## atpC – ATP synthase epsilon chain in Streptomyces coelicolor

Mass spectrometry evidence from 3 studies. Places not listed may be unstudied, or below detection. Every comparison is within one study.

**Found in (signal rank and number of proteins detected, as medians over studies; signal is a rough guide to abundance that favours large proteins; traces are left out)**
  cultured cells  #350 of 2000 (3 studies, 230 to 480)

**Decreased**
  strain 2H1A vs wild type [Streptomyces coelicolor colonies grown on SFM agar]: 1.8× (n=3)
  strain 8H1B vs wild type [Streptomyces coelicolor colonies grown on SFM agar]: 1.8× (n=3)
  strain 9H1B vs wild type [Streptomyces coelicolor colonies grown on SFM agar]: 1.9× (n=3)